Ala-Ile-Arg

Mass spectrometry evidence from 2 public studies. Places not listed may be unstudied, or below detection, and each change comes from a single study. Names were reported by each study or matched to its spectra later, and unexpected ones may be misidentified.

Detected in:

* cecal contents (Mus musculus) | 1 study
* cecal contents (Mus musculus with Eggerthella lenta) | 1 study
* large intestine contents (Mus musculus) | 1 study
* large intestine contents (Mus musculus with Eggerthella lenta) | 1 study
* small intestine contents (Mus musculus) | 1 study
* small intestine contents (Mus musculus with Eggerthella lenta) | 1 study
* small intestine lumen (microbial community with Homo sapiens) | 1 study
* stool (microbial community with Homo sapiens) | 1 study